# ASAP3, ArfGAP with SH3 domain, ankyrin repeat and PH domain 3 in Sus scrofa

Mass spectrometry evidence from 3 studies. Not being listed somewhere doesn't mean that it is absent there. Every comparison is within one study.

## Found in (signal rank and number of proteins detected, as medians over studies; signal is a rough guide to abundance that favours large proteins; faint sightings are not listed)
- pancreas — no. 4300 of 6900 (1 study)
- pituitary gland — no. 4100 of 6400 (1 study)

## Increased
- 360 days vs 60 days of age — backfat of Ningxiang barrow pigs — 1.3× (n=3)